# SNRPF (Small nuclear ribonucleoprotein F), Bos taurus

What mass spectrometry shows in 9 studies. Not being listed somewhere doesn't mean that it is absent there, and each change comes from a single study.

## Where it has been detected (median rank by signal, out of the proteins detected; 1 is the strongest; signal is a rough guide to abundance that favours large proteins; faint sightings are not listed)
  cumulus cells | no. 600 of 2100 (1 study)
  submandibular gland | no. 800 of 3100 (1 study)
  corpus luteum | no. 870 of 1700 (1 study)
  granulosa cells | no. 1500 of 4100 (1 study)
  blastocyst | no. 1200 of 2200 (2 studies)
  anterior pituitary | no. 2000 of 3800 (1 study)
  arcuate nucleus | no. 2800 of 4300 (1 study)

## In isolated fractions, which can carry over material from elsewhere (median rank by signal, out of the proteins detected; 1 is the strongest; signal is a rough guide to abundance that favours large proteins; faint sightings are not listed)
  endometrium, decellularized extracellular matrix | no. 100 of 1900 (1 study)
  oviduct, decellularized extracellular matrix | no. 170 of 2500 (1 study)
  ovarian medulla, decellularized extracellular matrix | no. 230 of 2200 (1 study)
  ovarian cortex, decellularized extracellular matrix | no. 210 of 1900 (1 study)

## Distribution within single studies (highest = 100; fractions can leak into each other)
  endometrium decellularized extracellular matrix 100, oviduct decellularized extracellular matrix 71, ovarian cortex decellularized extracellular matrix 46, ovarian medulla decellularized extracellular matrix 41